CRABP2, Cellular retinoic acid-binding protein 2, Bos taurus

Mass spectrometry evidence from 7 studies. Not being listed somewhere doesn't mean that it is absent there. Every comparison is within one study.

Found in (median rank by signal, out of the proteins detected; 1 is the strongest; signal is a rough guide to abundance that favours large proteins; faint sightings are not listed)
  cumulus cells — #220 of 2100 (1 study)
  corpus luteum — #250 of 1700 (1 study)
  granulosa cells — #960 of 4100 (1 study)
  anterior pituitary — #1100 of 3800 (1 study)
  testis — #2600 of 4400 (1 study)

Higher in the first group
  heat inactivation after EV depletion vs no heat inactivation [small extracellular vesicles isolated by ultracentrifugation from foetal bovine serum]: 3.7× (n=3)
  conventional differentiation medium vs undifferentiated myoblasts in myoblast medium [primary bovine myoblast lines derived from skeletal muscle and expanded in culture]: 1.9× (n=2)